Title: Mus musculus Ppox – Protoporphyrinogen oxidase [P51175]

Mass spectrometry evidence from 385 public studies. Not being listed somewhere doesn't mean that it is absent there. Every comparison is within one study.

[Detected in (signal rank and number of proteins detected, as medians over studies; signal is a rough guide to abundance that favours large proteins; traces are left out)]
* reticulocytes: rank 450 of 2000 (1 study)
* cortical astrocytes: rank 910 of 6500 (1 study)
* late 2-cell embryo: rank 810 of 5200 (2 studies, 650 to 980)
* late 1-cell embryo: rank 910 of 5200 (2 studies, 790 to 1000)
* NSC-34 cells: rank 1100 of 6300 (1 study)
* 4-cell embryo: rank 860 of 3600 (2 studies, 790 to 940)
* MII oocytes: rank 1000 of 5200 (3 studies, 660 to 1300)
* adipose tissue: rank 1200 of 6500 (1 study)
* 8-cell embryo: rank 930 of 3900 (2 studies, 890 to 970)
* hepatoma cells: rank 1400 of 8600 (1 study)
* 1-cell embryo: rank 770 of 2500 (1 study)
* N9 microglia: rank 1200 of 6300 (1 study)
* 2-cell embryo: rank 790 of 2200 (1 study)
* full-grown oocytes: rank 1100 of 3200 (2 studies, 820 to 1300)
* spleen: rank 1600 of 6600 (11 studies, middle half 1100 to 2200)
* orthotopic ovarian tumor: rank 610 of 930 (1 study)
* bone marrow: rank 1400 of 4400 (4 studies, 820 to 1900)
* oocytes: rank 1300 of 3600 (4 studies, 670 to 3800)
* Hoxb8-derived neutrophils: rank 1400 of 3900 (1 study)
* liver-recruited macrophages: rank 1500 of 4600 (1 study)
* lineage-negative bone marrow cells: rank 1400 of 4000 (1 study)
* reprogrammed hepatocytes: rank 1500 of 3800 (1 study)
* fetal liver HSPCs: rank 1400 of 3300 (1 study)
* type II pneumocytes: rank 960 of 1600 (1 study)
* MIN6 cells: rank 2200 of 8300 (1 study)
* pancreatic islets: rank 2100 of 7200 (4 studies, 1600 to 2600)
* blastocyst: rank 1700 of 5100 (2 studies, 1500 to 1900)
* hepatocytes: rank 1700 of 4900 (4 studies, 870 to 2300)
* lymph node fibroblastic reticular cells: rank 1300 of 2800 (1 study)
* cardiomyocytes: rank 1900 of 5800 (2 studies, 1600 to 2200)
* cerebral microvessels: rank 1200 of 2300 (1 study)
* forearm bone: rank 2100 of 6400 (1 study)
* brain endothelial cells: rank 1800 of 4900 (4 studies, 1300 to 2000)
* femur: rank 2100 of 6200 (1 study)
* calvaria: rank 1800 of 4600 (1 study)
* pelvis: rank 2100 of 6100 (1 study)
* forebrain: rank 2300 of 7600 (1 study)
* thoracic aorta: rank 2400 of 7900 (1 study)
* left atrium: rank 2000 of 5300 (2 studies, 1800 to 2200)
* right atrium: rank 2100 of 5500 (2 studies, 1800 to 2400)
* splenic red pulp macrophages: rank 2200 of 6400 (1 study)
* brown adipose tissue: rank 1900 of 4700 (8 studies, middle half 1800 to 2200)
* midbrain: rank 2000 of 5100 (1 study)
* naive CD4+ T cells: rank 1800 of 4200 (2 studies, 1400 to 2200)
* ovary: rank 2300 of 6900 (2 studies, 2200 to 2500)
* distal colon: rank 2200 of 6000 (1 study)
* proximal colon: rank 2200 of 5900 (1 study)
* γδT17 cells: rank 2300 of 6100 (1 study)
* spleen B cells: rank 2300 of 5900 (2 studies)
* oocytes and preimplantation embryos: rank 1600 of 2600 (1 study)
* left ventricle: rank 2100 of 4800 (5 studies, 1200 to 2600)
* intestine: rank 2700 of 7600 (3 studies, 2400 to 3900)
* lung fibroblasts: rank 2600 of 7100 (1 study)
* mini-oocytes: rank 2500 of 6000 (1 study)
* preosteoclasts: rank 2400 of 5600 (1 study)
* glomeruli: rank 3100 of 9700 (1 study)
* pancreas: rank 2700 of 7400 (2 studies, 2400 to 3100)
* GT1-7 cells: rank 1900 of 3700 (1 study)
* liver: rank 2300 of 5300 (66 studies, middle half 2000 to 2700)
* subcutaneous adipose tissue: rank 3000 of 8700 (1 study)
* alveolar type 2 cells: rank 2000 of 3700 (1 study)
* kidney: rank 2400 of 5800 (20 studies, middle half 2100 to 2900)
* ileum: rank 2500 of 6100 (1 study)
* heart: rank 2200 of 4700 (18 studies, middle half 2000 to 2600)
* glomerulus: rank 2400 of 5100 (4 studies, 1500 to 3700)
* iKras PDAC cells: rank 2300 of 5100 (1 study)
* Y1 cells: rank 1900 of 3400 (1 study)
* testis: rank 2900 of 7800 (4 studies, 1500 to 4800)
* lung neutrophils: rank 2100 of 4200 (1 study)
* kidney tubules: rank 2600 of 6100 (2 studies, 2400 to 2700)
* mIMCD-3 cells: rank 2400 of 5100 (2 studies, 1600 to 3100)
* right ventricle: rank 2400 of 4900 (3 studies, 1800 to 2400)
* bone marrow-derived macrophages: rank 2700 of 6300 (5 studies, 2200 to 3900)
* NIH-3T3 cells: rank 2800 of 6800 (1 study)
* lung: rank 2900 of 7000 (9 studies, middle half 1600 to 3800)
* gastric epithelial cells: rank 2300 of 4400 (1 study)
* cultured microglia: rank 2900 of 7000 (1 study)
* cortical thymic epithelial cells: rank 1900 of 2900 (1 study)
* Hepa 1-6 cells: rank 2700 of 6100 (2 studies, 2400 to 3000)
* colon: rank 3100 of 8200 (4 studies, 2400 to 5100)
* small intestine epithelium: rank 2400 of 4900 (1 study)
* bEnd.3 cells: rank 2600 of 5300 (2 studies, 2000 to 3100)
* preCFU-E bone marrow progenitors: rank 2300 of 4400 (1 study)
* spinal cord macrophages: rank 3200 of 8400 (1 study)
* colon epithelial cells: rank 2700 of 5800 (4 studies, 1900 to 4000)
* epididymal white adipose tissue: rank 2800 of 6200 (3 studies, 2400 to 3900)
* microglia: rank 2900 of 6700 (6 studies, 2400 to 5300)
* tendon: rank 2200 of 3600 (1 study)
* spermatogonia: rank 2800 of 5900 (2 studies, 2200 to 3400)
* visceral adipose tissue: rank 3400 of 8700 (1 study)
* cardiac outflow tract: rank 2900 of 6200 (1 study)
* activated B cells: rank 3200 of 7800 (2 studies)
* embryonic cerebral cortex: rank 2800 of 6200 (2 studies, 2800 to 2900)
* colon epithelium (Mus musculus with Citrobacter rodentium): rank 2900 of 6300 (1 study)
* cortex: rank 3000 of 6700 (1 study)
* heart left ventricle: rank 2600 of 5000 (3 studies, 2100 to 2600)
* skeletal muscle: rank 2600 of 5200 (4 studies, 2200 to 3900)
* bone marrow inflammatory monocytes: rank 3000 of 6700 (1 study)
* thalamus: rank 3400 of 8800 (1 study)
* retina: rank 3000 of 6700 (4 studies, 2700 to 4700)
* thymus: rank 3300 of 7800 (3 studies, 1700 to 3500)
* bone marrow neutrophils: rank 2400 of 4100 (2 studies, 2300 to 2400)
* muscle-tendon junction: rank 2200 of 3400 (1 study)
* podocytes: rank 3300 of 7400 (1 study)
* marginal zone B cells: rank 2700 of 4900 (1 study)
* pericytes: rank 2700 of 5000 (1 study)
* splenic marginal zone B cells: rank 2700 of 4900 (1 study)
* Hoxb8 progenitor cells: rank 2600 of 4800 (1 study)
* astrocytes: rank 3200 of 6800 (2 studies, 2400 to 3900)
* C2C12 cells: rank 3000 of 6100 (2 studies, 2700 to 3300)
* intestinal organoids: rank 2800 of 5300 (2 studies, 2600 to 3000)
* anterior presomitic mesoderm: rank 3400 of 7500 (1 study)
* J774A.1 cells: rank 3000 of 5900 (1 study)
* quadriceps muscle: rank 2500 of 4200 (2 studies, 1700 to 3300)
* gonadal white adipocytes: rank 3400 of 7600 (1 study)
* stomach: rank 3400 of 7700 (3 studies, 3200 to 3600)
* mesangial cells: rank 2300 of 3500 (1 study)
* primary myoblasts: rank 3100 of 6000 (1 study)
* soleus muscle: rank 2800 of 5100 (2 studies, 2300 to 3300)
* spinal cord neural stem cells: rank 2900 of 5400 (1 study)
* gastrocnemius muscle: rank 2600 of 4300 (2 studies, 1900 to 3300)
* striatum: rank 3300 of 7000 (2 studies, 2200 to 4500)
* somites: rank 3500 of 7500 (1 study)
* LM3 cells: rank 3000 of 5800 (1 study)
* CD8+ T cells: rank 3300 of 6900 (9 studies, middle half 2700 to 3800)
* kidney glomerulus: rank 3800 of 8800 (1 study)
* sperm: rank 2800 of 4700 (2 studies, 2500 to 3100)
* lymph node T cells: rank 3400 of 7000 (1 study)
* subcutaneous white adipose tissue: rank 3200 of 6100 (3 studies, 2600 to 4000)
* aorta: rank 2800 of 4600 (2 studies, 2300 to 3200)
* KP-1 cells: rank 2500 of 3600 (1 study)
* gonadal adipose tissue: rank 3300 of 6400 (1 study)
* AML cells: rank 3100 of 5600 (1 study)
* preMegE bone marrow progenitors: rank 2700 of 4200 (1 study)
* BV-2 cells: rank 3500 of 7100 (2 studies, 3000 to 4000)
* posterior presomitic mesoderm: rank 3500 of 7400 (1 study)
* alveolar macrophages: rank 2600 of 4000 (1 study)
* B cells: rank 3200 of 6000 (3 studies, 2400 to 4300)
* liver endothelial cells: rank 2700 of 4100 (1 study)
* circle of Willis: rank 2600 of 4000 (1 study)
* intestinal epithelial cells: rank 3600 of 7300 (1 study)
* embryonic fibroblasts: rank 3500 of 6900 (11 studies, middle half 2900 to 4100)
* blood myeloid cells: rank 3300 of 6000 (1 study)
* AML12 cells: rank 3200 of 5800 (2 studies, 2700 to 3700)
* hematopoietic progenitor cells: rank 3400 of 6600 (1 study)
* IMG microglial cells: rank 3700 of 7700 (2 studies, 3200 to 4200)
* glomerular endothelial cells: rank 2700 of 4000 (1 study)
* hippocampal neurons: rank 3700 of 7300 (2 studies, 3600 to 3800)
* calvarial osteoblasts: rank 3000 of 4800 (1 study)
* B16-F10 cells: rank 3700 of 7400 (1 study)
* lung tumor: rank 3300 of 5500 (1 study)
* spinal cord stem cell cultures: rank 3100 of 4900 (1 study)
* MutuDC cells: rank 3600 of 6400 (1 study)
* peritoneal macrophages: rank 3700 of 6800 (1 study)
* blood progenitor cells: rank 4100 of 8300 (1 study)
* CD4+ T cells: rank 3800 of 7100 (6 studies, 1500 to 4900)
* hypothalamus: rank 3800 of 7100 (3 studies, 2900 to 4500)
* E0771 cells: rank 3500 of 6000 (1 study)
* brain: rank 3700 of 6600 (21 studies, middle half 3100 to 3900)
* dentate gyrus: rank 3200 of 4700 (1 study)
* embryonic stem cells: rank 3800 of 6600 (6 studies, 1700 to 4400)
* fibroblasts: rank 4200 of 7900 (1 study)
* small intestine: rank 4000 of 6900 (1 study)
* nucleus accumbens: rank 3500 of 5400 (1 study)
* T cells: rank 4000 of 6800 (2 studies, 3700 to 4300)
* cerebellum: rank 3900 of 6500 (4 studies, 3100 to 4200)
* hippocampus: rank 3700 of 5800 (15 studies, middle half 2900 to 4100)
* immortalized bone marrow-derived macrophages: rank 3600 of 5600 (2 studies, 3000 to 4300)
* cortical neurons: rank 3900 of 6500 (4 studies, 3600 to 4700)
* skin fibroblasts: rank 3600 of 5400 (1 study)
* MEF cells: rank 3500 of 5100 (1 study)
* cancer-associated fibroblasts: rank 3600 of 5500 (1 study)
* paw skin: rank 4100 of 6900 (2 studies, 4000 to 4200)
* ML-1 cells: rank 4200 of 7100 (1 study)
* cerebral cortex: rank 4100 of 6900 (6 studies, 1300 to 4500)
* Th2 cells: rank 4200 of 7200 (2 studies, 4000 to 4500)
* cytotoxic T cells: rank 4200 of 6800 (3 studies, 3800 to 4200)
* large intestine: rank 4300 of 7300 (1 study)
* small cell lung cancer cells: rank 3900 of 5700 (1 study)
* B16 cells: rank 3900 of 5600 (1 study)
* pancreatic cancer cells: rank 4400 of 7100 (1 study)
* sciatic nerve: rank 4400 of 7000 (3 studies, 4000 to 4700)
* dorsal root ganglion: rank 5000 of 8800 (2 studies, 4500 to 5400)
* muscle stem cells: rank 4400 of 6900 (1 study)
* neural progenitor cells: rank 4300 of 6300 (1 study)
* RAW264.7 cells: rank 4300 of 6200 (1 study)
* embryo head: rank 4700 of 7400 (1 study)
* spermatocytes: rank 4900 of 7000 (1 study)
* primary neurons: rank 6300 of 9200 (1 study)

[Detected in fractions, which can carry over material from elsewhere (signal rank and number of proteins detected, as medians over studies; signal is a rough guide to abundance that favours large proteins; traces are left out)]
* brain endothelial cells, extracellular vesicles: rank 630 of 4900 (1 study)
* heart, mitochondria: rank 650 of 3000 (1 study)
* spleen, integral membranes: rank 590 of 2200 (1 study)
* brown adipose tissue, mitochondria: rank 1000 of 4300 (1 study)
* bone marrow, membranes: rank 1500 of 8900 (1 study)
* heart, membranes: rank 1200 of 4900 (1 study)
* mesothelial cells, membranes: rank 1600 of 6000 (1 study)
* liver, cytoplasm: rank 1800 of 6600 (1 study)
* liver, nuclear extract: rank 1800 of 6500 (1 study)
* brain microvessels, microvascular fragments: rank 2500 of 9100 (1 study)

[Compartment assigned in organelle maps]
* mitochondrion: cortical neurons, liver, E14TG2a cells

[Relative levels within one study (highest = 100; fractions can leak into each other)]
* liver mitochondria 100, kidney mitochondria 36, heart mitochondria 11, brown adipose tissue mitochondria 10
* kidney 100, lung 56, spleen 29, thymus 19
* bone marrow 100, spleen 99, liver 43, heart 43, down to large intestine 25
* fractions of 4T1 cells: blebbisomes 100, motile vesicles 24, 2800 g pellet 24, large extracellular vesicles 11, down to small extracellular vesicles 2

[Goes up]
* quizartinib (24 h) vs untreated [mouse Ba/F3 cells expressing FLT3-ITD with the insertion in the juxtamembrane domain]: 1.7× (n=4)
* Compound 27 Elovl1 inhibitor (7 days) vs vehicle [membrane fraction of bone marrow cells from INR leukemic mice co-cultured with bone marrow endothelial cells]: 1.6× (n=3)
* CYLD-deficient vs wild-type, day 3 of reprogramming [mouse embryonic fibroblasts and early iPSC colonies during reprogramming with Yamanaka factors]: 2.1× (n=3)
* CYLD-deficient vs wild-type, day 4 of reprogramming [mouse embryonic fibroblasts and early iPSC colonies during reprogramming with Yamanaka factors]: 1.9× (n=3)
* mTOR inhibitor (48 h) vs untreated [mouse E14 embryonic stem cells]: 1.8× (n=3)
* day 4 neutrophils vs day 0 progenitors, control cells [neutrophils differentiated from mouse Hoxb8 cells for 4 days vs mouse Hoxb8 cell-derived progenitors, before differentiation]: 2.9× (n=3)
* osmotic stress (sucrose 450 mosm/L, 24 h) vs control medium, both mock transfected [mouse embryonic fibroblast (MEF) cells]: 1.9× (n=5)
* osmotic stress (sucrose 450 mosm/L, 24 h) vs control medium, both Bpgm knockdown [mouse embryonic fibroblast (MEF) cells]: 1.6× (n=5)
* postnatal day 10 vs day 5 [oocytes isolated from mouse ovaries]: 1.6× (n=6)
* postnatal day 15 vs day 10 [oocytes isolated from mouse ovaries]: 1.8× (n=6)
* zygotene vs leptotene spermatocytes [sorted male germ cells from mouse testis]: 2.1× (n=3)
* cold (5 °C) vs thermoneutral (30 °C), 3 weeks [subcutaneous white adipose tissue of male C57BL/6J mice]: 1.6× (n=5)

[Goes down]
* anti-CD40 + IL-4 (40 h) vs naive [B cells purified from lymph nodes of adult C57BL/6 mice]: 2.4× (n=3)
* anti-IgM + anti-CD40 + IL-4 (40 h) vs naive [B cells purified from lymph nodes of adult C57BL/6 mice]: 2× (n=3)
* anti-IgM + IL-4 (40 h) vs naive [B cells purified from lymph nodes of adult C57BL/6 mice]: 2.5× (n=3)
* Ybx1 shRNA knockdown vs non-targeting shRNA [mouse Ba/F3 pro-B cells expressing JAK2 V617F]: 1.6× (n=4)
* blastocyst vs full-grown oocyte [blastocysts from C57BL/6J female x PWK/PhJ male mice, cultured in vitro from 8-cell embryos vs full-grown oocytes of C57BL/6J female mice]: 1.7× (n=2)
* germline Ucp1 knockout vs wild type [brown adipose tissue of adult mice]: 1.4× (n=8)
* high-fat diet vs normal chow diet [interscapular brown adipose tissue of mice]: 1.7× (n=4)
* diet-induced obesity (high-fat diet) vs normal chow control [brown adipose tissue of adult male C57BL/6J mice]: 1.6× (n=6)
* CD3/CD28 stimulation for 48 h vs not stimulated, Foxk1 knockout [CD8+ T cells from wild-type mice]: 1.5× (n=4)
* wild-type C. rodentium-attached cells (6 dpi) vs uninfected [EpCAM+ colonic epithelial cells sorted from distal colon of C57BL/6 mice]: 1.4× (n=3)
* CRM12 C. rodentium-attached cells (6 dpi) vs uninfected [EpCAM+ colonic epithelial cells sorted from distal colon of C57BL/6 mice]: 1.3× (n=3)
* Usp30 knockout vs wild type, IL-2 maintained [in vitro activated cytotoxic T lymphocytes from mouse, maintained in IL-2]: 3.4× (n=4)
* Usp30 knockout vs wild type, both restimulated with anti-CD3 for 4.5 h [in vitro activated cytotoxic T lymphocytes from mouse, maintained in IL-2]: 3× (n=4)
* Usp30 knockout vs wild type, both restimulated with anti-CD3 for 4.5 h plus cycloheximide [in vitro activated cytotoxic T lymphocytes from mouse, maintained in IL-2]: 5.2× (n=4)
* 48 h of epiblast-like cell induction vs untreated [mouse embryonic stem cells (E14TG2a) differentiated towards epiblast-like cells]: 2.4× (n=4)
* 72 h of epiblast-like cell induction vs untreated [mouse embryonic stem cells (E14TG2a) differentiated towards epiblast-like cells]: 1.7× (n=4)
* Mterf4 knockout vs control [Percoll-purified mitochondria from hearts of mice]: 1.6× (n=4)
* LPS (24 h) vs untreated, in MARCKS knockout cells [immortalized mouse macrophages with CRISPR MARCKS knockout]: 2.2× (n=3)
* high-fat diet-induced obesity vs chow-fed control [inguinal white adipose tissue of adult male C57BL/6J mice]: 2× (n=5)
* advanced NASH (fibrotic) vs normal [liver of mice]: 1.6× (n=8)
* liver-specific Lonp1 knockout vs wild type [liver of mice]: 1.7× (n=3)
* IL-4 vs untreated [cultured primary mouse mast cells]: 1.5× (n=4)
* 4F mini-oocytes (day 21) vs in vivo fully grown oocytes [oocyte-like cells (mini-oocytes) induced in culture from mouse embryonic stem cells vs fully grown oocytes collected from ovaries of mice]: 2.9× (n=3)
* 8F mini-oocytes (day 21) vs in vivo fully grown oocytes [oocyte-like cells (mini-oocytes) induced in culture from mouse embryonic stem cells vs fully grown oocytes collected from ovaries of mice]: 2.3× (n=3)
* Pkp2 conditional knockout vs control [right ventricle of mice]: 1.5× (n=5)
* 4 weeks vs 1 week of age [spleen of C57BL/6J mice]: 2.1× (n=10)
* 8 weeks vs 4 weeks of age [spleen of C57BL/6J mice]: 1.9× (n=10)

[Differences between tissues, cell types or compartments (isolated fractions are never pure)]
* brain capillary fraction vs whole brain lysate [Mus musculus]: 2.2× higher (n=4)
* isolated brain endothelial cells vs full brain tissue [Mus musculus]: 1.6× higher (n=4)
* kidney vs brain [Mus musculus]: 1.8× higher (n=2)
* kidney vs liver, ZT4 [Mus musculus nuclear extract]: 2.1× lower (n=3)
* kidney vs liver, ZT7 [Mus musculus nuclear extract]: 1.6× lower (n=3)
* left atrium vs left ventricle [heart tissue of mice]: 1.8× higher (n=3)
* liver vs heart [Mus musculus mitochondria]: 8.3× higher (n=5)
* lung vs kidney [Mus musculus]: 1.9× lower (n=3)
* lung vs liver, ZT7 [Mus musculus nuclear extract]: 1.6× lower (n=3)
* thymus vs spleen [Mus musculus]: 1.8× lower (n=3)